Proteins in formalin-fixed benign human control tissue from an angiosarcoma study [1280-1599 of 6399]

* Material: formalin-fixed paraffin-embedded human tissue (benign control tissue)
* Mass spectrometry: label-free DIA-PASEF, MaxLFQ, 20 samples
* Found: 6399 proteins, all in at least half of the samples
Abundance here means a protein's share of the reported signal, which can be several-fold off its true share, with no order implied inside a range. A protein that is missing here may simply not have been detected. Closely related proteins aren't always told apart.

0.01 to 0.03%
ABHD14B (Putative protein-lysine deacylase ABHD14B) [Q96IU4]; ACIN1 (Apoptotic chromatin condensation inducer in the nucleus) [Q9UKV3]; ACOT1 (Acyl-coenzyme A thioesterase 1) [Q86TX2]; ACTN2 (Alpha-actinin-2) [P35609]; ADD3 (Gamma-adducin) [Q9UEY8]; AFM (Afamin) [P43652]; AGL (Glycogen debranching enzyme) [P35573]; AHSA1 (Activator of 90 kDa heat shock protein ATPase homolog 1) [O95433]; AIP (AH receptor-interacting protein) [O00170]; AK4 (Adenylate kinase 4, mitochondrial) [P27144]; AKAP17A (A-kinase anchor protein 17A) [Q02040]; ALDH18A1 (Delta-1-pyrroline-5-carboxylate synthase) [P54886]; ALDH3A2 (Aldehyde dehydrogenase family 3 member A2) [P51648]; ALDH6A1 (Methylmalonate-semialdehyde/malonate-semialdehyde dehydrogenase [acylating], mitochondrial) [Q02252]; ALKBH5 (RNA demethylase ALKBH5) [Q6P6C2]; ANKFY1 (Rabankyrin-5) [Q9P2R3]; AP1M1 (AP-1 complex subunit mu-1) [Q9BXS5]; APOL1 (Apolipoprotein L1) [O14791]; ARL8A (ADP-ribosylation factor-like protein 8A) [Q96BM9]; ATAD3A (ATPase family AAA domain-containing protein 3A) [Q9NVI7]; ATP1B3 (Sodium/potassium-transporting ATPase subunit beta-3) [P54709]; ATP2B4 (Plasma membrane calcium-transporting ATPase 4) [P23634]; ATP5F1D (ATP synthase F(1) complex subunit delta, mitochondrial) [P30049]; ATP6V1E1 (V-type proton ATPase subunit E 1) [P36543]; ATP6V1G1 (V-type proton ATPase subunit G 1) [O75348]; BAX (Apoptosis regulator BAX) [Q07812].
BZW1 (eIF5-mimic protein 2) [Q7L1Q6]; C1orf198 (Uncharacterized protein C1orf198) [Q9H425]; C2 (Complement C2) [P06681]; CAMK2D (Calcium/calmodulin-dependent protein kinase type II subunit delta) [Q13557]; CAP2 (Adenylyl cyclase-associated protein 2) [P40123]; CCAR2 (Cell cycle and apoptosis regulator protein 2) [Q8N163]; CCDC9 (Coiled-coil domain-containing protein 9) [Q9Y3X0]; CD74 (HLA class II histocompatibility antigen gamma chain) [P04233]; CNP (2',3'-cyclic-nucleotide 3'-phosphodiesterase) [P09543]; COL5A2 (Collagen alpha-2(V) chain) [P05997]; COPS2 (COP9 signalosome complex subunit 2) [P61201]; CPOX (Oxygen-dependent coproporphyrinogen-III oxidase, mitochondrial) [P36551]; CPPED1 (Serine/threonine-protein phosphatase CPPED1) [Q9BRF8]; CRYL1 (Lambda-crystallin homolog) [Q9Y2S2]; CTNNB1 (Catenin beta-1) [P35222]; DBNL (Drebrin-like protein) [Q9UJU6]; DCTN1 (Dynactin subunit 1) [Q14203]; DCTN3 (Dynactin subunit 3) [O75935]; DCTN4 (Dynactin subunit 4) [Q9UJW0]; DCXR (L-xylulose reductase) [Q7Z4W1]; DDT (D-dopachrome decarboxylase) [P30046]; DEK (Protein DEK) [P35659]; DERA (Deoxyribose-phosphate aldolase) [Q9Y315]; DNAJA2 (DnaJ homolog subfamily A member 2) [O60884]; DNM3 (Dynamin-3) [Q9UQ16]; DPM1 (Dolichol-phosphate mannosyltransferase subunit 1) [O60762].
DPP7 (Dipeptidyl peptidase 2) [Q9UHL4]; DYSF (Dysferlin) [O75923]; EDF1 (Endothelial differentiation-related factor 1) [O60869]; EIF2S2 (Eukaryotic translation initiation factor 2 subunit 2) [P20042]; EIF3D (Eukaryotic translation initiation factor 3 subunit D) [O15371]; EIF3G (Eukaryotic translation initiation factor 3 subunit G) [O75821]; EIF3J (Eukaryotic translation initiation factor 3 subunit J) [O75822]; EIF4B (Eukaryotic translation initiation factor 4B) [P23588]; EIF4E (Eukaryotic translation initiation factor 4E) [P06730]; ELN (Elastin) [P15502]; ENAH (Protein enabled homolog) [Q8N8S7]; ERLIN2 (Erlin-2) [O94905]; ERO1A (ERO1-like protein alpha) [Q96HE7]; ERP29 (Endoplasmic reticulum resident protein 29) [P30040]; ESYT2 (Extended synaptotagmin-2) [A0FGR8]; ETFA (Electron transfer flavoprotein subunit alpha, mitochondrial) [P13804]; F10 (Coagulation factor X) [P00742]; FARSA (Phenylalanine--tRNA ligase alpha subunit) [Q9Y285]; FASN (Fatty acid synthase) [P49327]; FDPS (Farnesyl pyrophosphate synthase) [P14324]; FKBP1A (Peptidyl-prolyl cis-trans isomerase FKBP1A) [P62942]; FLII (Protein flightless-1 homolog) [Q13045]; FLOT2 (Flotillin-2) [Q14254]; FNTA (Protein farnesyltransferase/geranylgeranyltransferase type-1 subunit alpha) [P49354]; FUBP3 (Far upstream element-binding protein 3) [Q96I24]; FUNDC2 (FUN14 domain-containing protein 2) [Q9BWH2].
FXR1 (RNA-binding protein FXR1) [P51114]; GALK1 (Galactokinase) [P51570]; GALM (Galactose mutarotase) [Q96C23]; GART (Trifunctional purine biosynthetic protein adenosine-3) [P22102]; GATD3 (Glutamine amidotransferase-like class 1 domain-containing protein 3, mitochondrial) [P0DPI2]; GBP2 (Guanylate-binding protein 2) [P32456]; GCA (Grancalcin) [P28676]; GLS (Glutaminase kidney isoform, mitochondrial) [O94925]; GMDS (GDP-mannose 4,6 dehydratase) [O60547]; GMPR2 (GMP reductase 2) [Q9P2T1]; GMPS (GMP synthase [glutamine-hydrolyzing]) [P49915]; GNAQ (Guanine nucleotide-binding protein G(q) subunit alpha) [P50148]; GNPDA1 (Glucosamine-6-phosphate deaminase 1) [P46926]; GPX8 (Probable glutathione peroxidase 8) [Q8TED1]; GRB2 (Growth factor receptor-bound protein 2) [P62993]; GSTK1 (Glutathione S-transferase kappa 1) [Q9Y2Q3]; GUSB (Beta-glucuronidase) [P08236]; HEBP1 (Heme-binding protein 1) [Q9NRV9]; HEXA (Beta-hexosaminidase subunit alpha) [P06865]; HGS (Hepatocyte growth factor-regulated tyrosine kinase substrate) [O14964]; HLA-C (HLA class I histocompatibility antigen, C alpha chain) [P10321]; HNMT (Histamine N-methyltransferase) [P50135]; HNRNPH2 (Heterogeneous nuclear ribonucleoprotein H2) [P55795]; HSPA12B (Heat shock 70 kDa protein 12B) [Q96MM6]; IFITM3 (Interferon-induced transmembrane protein 3) [Q01628]; IFT172 (Intraflagellar transport protein 172 homolog) [Q9UG01].
IGHV2-70D (Immunoglobulin heavy variable 2-70D) [A0A0C4DH43]; IMPA1 (Inositol monophosphatase 1) [P29218]; ITGAM (Integrin alpha-M) [P11215]; ITGB5 (Integrin beta-5) [P18084]; ITIH3 (Inter-alpha-trypsin inhibitor heavy chain H3) [Q06033]; JCHAIN (Immunoglobulin J chain) [P01591]; JUP (Junction plakoglobin) [P14923]; KRT6B (Keratin, type II cytoskeletal 6B) [P04259]; LAMTOR1 (Ragulator complex protein LAMTOR1) [Q6IAA8]; LBP (Lipopolysaccharide-binding protein) [P18428]; LSM3 (U6 snRNA-associated Sm-like protein LSm3) [P62310]; LUC7L2 (Putative RNA-binding protein Luc7-like 2) [Q9Y383]; LXN (Latexin) [Q9BS40]; MAP2K1 (Dual specificity mitogen-activated protein kinase kinase 1) [Q02750]; MAP2K2 (Dual specificity mitogen-activated protein kinase kinase 2) [P36507]; MAT2B (Methionine adenosyltransferase 2 subunit beta) [Q9NZL9]; MMP14 (Matrix metalloproteinase-14) [P50281]; MMP2 (72 kDa type IV collagenase) [P08253]; MMP9 (Matrix metalloproteinase-9) [P14780]; MOB1B/MOB1A (MOB kinase activator 1B) [Q7L9L4]; MPST (3-mercaptopyruvate sulfurtransferase) [P25325]; MRC1 (Macrophage mannose receptor 1) [P22897]; MRPL57 (Large ribosomal subunit protein mL63) [Q9BQC6]; MTPN (Myotrophin) [P58546]; NASP (Nuclear autoantigenic sperm protein) [P49321]; NCKAP1 (Nck-associated protein 1) [Q9Y2A7].
NDUFA10 (NADH dehydrogenase [ubiquinone] 1 alpha subcomplex subunit 10, mitochondrial) [O95299]; NDUFA9 (NADH dehydrogenase [ubiquinone] 1 alpha subcomplex subunit 9, mitochondrial) [Q16795]; NDUFB4 (NADH dehydrogenase [ubiquinone] 1 beta subcomplex subunit 4) [O95168]; NES (Nestin) [P48681]; NIPSNAP3A (Protein NipSnap homolog 3A) [Q9UFN0]; NNT (NAD(P) transhydrogenase, mitochondrial) [Q13423]; NOP56 (Nucleolar protein 56) [O00567]; NR3C1 (Glucocorticoid receptor) [P04150]; NRM (Nurim) [Q8IXM6]; NUCB1 (Nucleobindin-1) [Q02818]; NUDC (Nuclear migration protein nudC) [Q9Y266]; NUTF2 (Nuclear transport factor 2) [P61970]; P3H1 (Prolyl 3-hydroxylase 1) [Q32P28]; PABPN1 (Polyadenylate-binding protein 2) [Q86U42]; PACSIN2 (Protein kinase C and casein kinase substrate in neurons protein 2) [Q9UNF0]; PAK2 (Serine/threonine-protein kinase PAK 2) [Q13177]; PALM (Paralemmin-1) [O75781]; PDCD10 (Programmed cell death protein 10) [Q9BUL8]; PDCD6 (Programmed cell death protein 6) [O75340]; PDIA5 (Protein disulfide-isomerase A5) [Q14554]; PDLIM2 (PDZ and LIM domain protein 2) [Q96JY6]; PGM3 (Phosphoacetylglucosamine mutase) [O95394]; PIP4K2A (Phosphatidylinositol 5-phosphate 4-kinase type-2 alpha) [P48426]; PLIN1 (Perilipin-1) [O60240]; PLOD1 (Procollagen-lysine,2-oxoglutarate 5-dioxygenase 1) [Q02809]; PPP3R1 (Calcineurin subunit B type 1) [P63098].
PRKAA1 (5'-AMP-activated protein kinase catalytic subunit alpha-1) [Q13131]; PRKAG1 (5'-AMP-activated protein kinase subunit gamma-1) [P54619]; PRPF8 (Pre-mRNA-processing-splicing factor 8) [Q6P2Q9]; PSMA2 (Proteasome subunit alpha type-2) [P25787]; PSMB5 (Proteasome subunit beta type-5) [P28074]; PSMB9 (Proteasome subunit beta type-9) [P28065]; PSMC6 (26S proteasome regulatory subunit 10B) [P62333]; PSMD1 (26S proteasome non-ATPase regulatory subunit 1) [Q99460]; PSMD4 (26S proteasome non-ATPase regulatory subunit 4) [P55036]; PTGES (Prostaglandin E synthase) [O14684]; PTGR1 (Prostaglandin reductase 1) [Q14914]; PTPRC (Receptor-type tyrosine-protein phosphatase C) [P08575]; PYCARD (Apoptosis-associated speck-like protein containing a CARD) [Q9ULZ3]; QKI (KH domain-containing RNA-binding protein QKI) [Q96PU8]; RAB32 (Ras-related protein Rab-32) [Q13637]; RAB8A (Ras-related protein Rab-8A) [P61006]; RANBP1 (Ran-specific GTPase-activating protein) [P43487]; RBM14 (RNA-binding protein 14) [Q96PK6]; RBM4 (RNA-binding protein 4) [Q9BWF3]; RBM8A (RNA-binding protein 8A) [Q9Y5S9]; RDX (Radixin) [P35241]; REXO2 (Oligoribonuclease, mitochondrial) [Q9Y3B8]; RHEB (GTP-binding protein Rheb) [Q15382]; RO60 (RNA-binding protein RO60) [P10155]; ROCK2 (Rho-associated protein kinase 2) [O75116]; RPRD1B (Regulation of nuclear pre-mRNA domain-containing protein 1B) [Q9NQG5].
RPS15 (Small ribosomal subunit protein uS19) [P62841]; RPS4Y1 (Small ribosomal subunit protein eS4, Y isoform 1) [P22090]; RRAGA (Ras-related GTP-binding protein A) [Q7L523]; RSL1D1 (Ribosomal L1 domain-containing protein 1) [O76021]; SAFB (Scaffold attachment factor B1) [Q15424]; SART3 (Spliceosome associated factor 3, U4/U6 recycling protein) [Q15020]; SCCPDH (Saccharopine dehydrogenase-like oxidoreductase) [Q8NBX0]; SEPTIN8 (Septin-8) [Q92599]; SERPINA6 (Corticosteroid-binding globulin) [P08185]; SF1 (Splicing factor 1) [Q15637]; SF3A3 (Splicing factor 3A subunit 3) [Q12874]; SH3GLB1 (Endophilin-B1) [Q9Y371]; SIRPA (Tyrosine-protein phosphatase non-receptor type substrate 1) [P78324]; SLC25A12 (Electrogenic aspartate/glutamate antiporter SLC25A12, mitochondrial) [O75746]; SLC25A13 (Electrogenic aspartate/glutamate antiporter SLC25A13, mitochondrial) [Q9UJS0]; SNRNP200 (U5 small nuclear ribonucleoprotein 200 kDa helicase) [O75643]; SNRPA (U1 small nuclear ribonucleoprotein A) [P09012]; SNRPA1 (U2 small nuclear ribonucleoprotein A') [P09661]; SNX1 (Sorting nexin-1) [Q13596]; SNX12 (Sorting nexin-12) [Q9UMY4]; SNX5 (Sorting nexin-5) [Q9Y5X3]; SORBS2 (Sorbin and SH3 domain-containing protein 2) [O94875]; SORD (Sorbitol dehydrogenase) [Q00796]; SRP9 (Signal recognition particle 9 kDa protein) [P49458]; SRPRB (Signal recognition particle receptor subunit beta) [Q9Y5M8]; SRRT (Serrate RNA effector molecule homolog) [Q9BXP5].
SSRP1 (FACT complex subunit SSRP1) [Q08945]; STAB1 (Stabilin-1) [Q9NY15]; STAT3 (Signal transducer and activator of transcription 3) [P40763]; STAT5B (Signal transducer and activator of transcription 5B) [P51692]; STX12 (Syntaxin-12) [Q86Y82]; SUCLG2 (Succinate--CoA ligase [GDP-forming] subunit beta, mitochondrial) [Q96I99]; SULT1A1 (Sulfotransferase 1A1) [P50225]; SYNM (Synemin) [O15061]; TARDBP (TAR DNA-binding protein 43) [Q13148]; TGFB1 (Transforming growth factor beta-1 proprotein) [P01137]; THBS2 (Thrombospondin-2) [P35442]; THEM6 (Protein THEM6) [Q8WUY1]; TMED4 (Transmembrane emp24 domain-containing protein 4) [Q7Z7H5]; TMED7 (Transmembrane emp24 domain-containing protein 7) [Q9Y3B3]; TMX4 (Thioredoxin-related transmembrane protein 4) [Q9H1E5]; TOR1AIP1 (Torsin-1A-interacting protein 1) [Q5JTV8]; TSNAX (Translin-associated protein X) [Q99598]; U2SURP (U2 snRNP-associated SURP motif-containing protein) [O15042]; UBE2D3 (Ubiquitin-conjugating enzyme E2 D3) [P61077]; UBE2I (SUMO-conjugating enzyme UBC9) [P63279]; UBE2M (NEDD8-conjugating enzyme Ubc12) [P61081]; UFD1 (Ubiquitin recognition factor in ER-associated degradation protein 1) [Q92890]; UGGT1 (UDP-glucose:glycoprotein glucosyltransferase 1) [Q9NYU2]; UTRN (Utrophin) [P46939]; VAMP5 (Vesicle-associated membrane protein 5) [O95183]; VDAC3 (Non-selective voltage-gated ion channel VDAC3) [Q9Y277].
WARS1 (Tryptophan--tRNA ligase, cytoplasmic) [P23381]; YBX3 (Y-box-binding protein 3) [P16989]; ZBTB20 (Zinc finger and BTB domain-containing protein 20) [Q9HC78]; ZMPSTE24 (CAAX prenyl protease 1 homolog) [O75844].

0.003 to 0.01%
ADAR (Double-stranded RNA-specific adenosine deaminase) [P55265]; AMPD2 (AMP deaminase 2) [Q01433]; ANG (Angiogenin) [P03950]; AP1B1 (AP-1 complex subunit beta-1) [Q10567]; ATP5ME (ATP synthase F(0) complex subunit e, mitochondrial) [P56385]; BIN1 (Myc box-dependent-interacting protein 1) [O00499]; C4BPB (C4b-binding protein beta chain) [P20851]; CD209 (CD209 antigen) [Q9NNX6]; CD55 (Complement decay-accelerating factor) [P08174]; CDIPT (CDP-diacylglycerol--inositol 3-phosphatidyltransferase) [O14735]; CHMP1B (Charged multivesicular body protein 1b) [Q7LBR1]; CHMP4B (Charged multivesicular body protein 4b) [Q9H444].
CLTB (Clathrin light chain B) [P09497]; COL8A1 (Collagen alpha-1(VIII) chain) [P27658]; CRK (Adapter molecule crk) [P46108]; CYC1 (Cytochrome c1, heme protein, mitochondrial) [P08574]; CZIB (CXXC motif containing zinc binding protein) [Q9NWV4]; DNAJB11 (DnaJ homolog subfamily B member 11) [Q9UBS4]; DNAJC8 (DnaJ homolog subfamily C member 8) [O75937]; DYNLRB1 (Dynein light chain roadblock-type 1) [Q9NP97]; EML4 (Echinoderm microtubule-associated protein-like 4) [Q9HC35]; ERAP1 (Endoplasmic reticulum aminopeptidase 1) [Q9NZ08]; F9 (Coagulation factor IX) [P00740]; FGL2 (Fibroleukin) [Q14314].
FUCA1 (Tissue alpha-L-fucosidase) [P04066]; GNS (N-acetylglucosamine-6-sulfatase) [P15586]; GPX1 (Glutathione peroxidase 1) [P07203]; HS1BP3 (HCLS1-binding protein 3) [Q53T59]; HSPA6 (Heat shock 70 kDa protein 6) [P17066]; IARS2 (Isoleucine--tRNA ligase, mitochondrial) [Q9NSE4]; IBA57 (Iron-sulfur cluster assembly factor IBA57, mitochondrial) [Q5T440]; IGHV3-30/IGHV3-30-5 (Immunoglobulin heavy variable 3-30) [P01768]; IGHV6-1 (Immunoglobulin heavy variable 6-1) [A0A0B4J1U7]; IGLV3-21 (Immunoglobulin lambda variable 3-21) [P80748]; IPO7 (Importin-7) [O95373]; ITGA7 (Integrin alpha-7) [Q13683].
IVD (Isovaleryl-CoA dehydrogenase, mitochondrial) [P26440]; LGMN (Legumain) [Q99538]; LNPK (Endoplasmic reticulum junction formation protein lunapark) [Q9C0E8]; MAPK14 (Mitogen-activated protein kinase 14) [Q16539]; MAT2A (S-adenosylmethionine synthase isoform type-2) [P31153]; NAPRT (Nicotinate phosphoribosyltransferase) [Q6XQN6]; NCEH1 (Neutral cholesterol ester hydrolase 1) [Q6PIU2]; NCLN (BOS complex subunit NCLN) [Q969V3]; NDUFS7 (NADH dehydrogenase [ubiquinone] iron-sulfur protein 7, mitochondrial) [O75251]; NDUFS8 (NADH dehydrogenase [ubiquinone] iron-sulfur protein 8, mitochondrial) [O00217]; NECAP2 (Adaptin ear-binding coat-associated protein 2) [Q9NVZ3]; OPA1 (Dynamin-like GTPase OPA1, mitochondrial) [O60313].
P4HA2 (Prolyl 4-hydroxylase subunit alpha-2) [O15460]; PAICS (Bifunctional phosphoribosylaminoimidazole carboxylase/phosphoribosylaminoimidazole succinocarboxamide synthetase) [P22234]; PAIP1 (Polyadenylate-binding protein-interacting protein 1) [Q9H074]; PALM2AKAP2 (PALM2-AKAP2 fusion protein) [Q9Y2D5]; PGM2L1 (Glucose 1,6-bisphosphate synthase) [Q6PCE3]; PLXDC2 (Plexin domain-containing protein 2) [Q6UX71]; PRCP (Lysosomal Pro-X carboxypeptidase) [P42785]; PSMB7 (Proteasome subunit beta type-7) [Q99436]; PTGFRN (Prostaglandin F2 receptor negative regulator) [Q9P2B2]; RAB21 (Ras-related protein Rab-21) [Q9UL25]; RAD23A (UV excision repair protein RAD23 homolog A) [P54725]; RNASE3 (Eosinophil cationic protein) [P12724].
RNPS1 (RNA-binding protein with serine-rich domain 1) [Q15287]; SAE1 (SUMO-activating enzyme subunit 1) [Q9UBE0]; SF3A2 (Splicing factor 3A subunit 2) [Q15428]; SGCD (Delta-sarcoglycan) [Q92629]; SGCE (Epsilon-sarcoglycan) [O43556]; SH3PXD2B (SH3 and PX domain-containing protein 2B) [A1X283]; SKIC8 (Superkiller complex protein 8) [Q9GZS3]; SLC25A6 (ADP/ATP translocase 3) [P12236]; SLC27A3 (Long-chain fatty acid transport protein 3) [Q5K4L6]; SNX9 (Sorting nexin-9) [Q9Y5X1]; SPCS3 (Signal peptidase complex subunit 3) [P61009]; SUCLG1 (Succinate--CoA ligase [ADP/GDP-forming] subunit alpha, mitochondrial) [P53597].
TRAPPC3 (Trafficking protein particle complex subunit 3) [O43617]; UBXN1 (UBX domain-containing protein 1) [Q04323]; VPS26B (Vacuolar protein sorting-associated protein 26B) [Q4G0F5]; VWA1 (von Willebrand factor A domain-containing protein 1) [Q6PCB0]; WASF2 (Actin-binding protein WASF2) [Q9Y6W5]; WDR77 (Methylosome protein WDR77) [Q9BQA1]; WDR81 (WD repeat-containing protein 81) [Q562E7]; YARS1 (Tyrosine--tRNA ligase, cytoplasmic) [P54577]; YES1 (Tyrosine-protein kinase Yes) [P07947]; ZNF207 (BUB3-interacting and GLEBS motif-containing protein ZNF207) [O43670].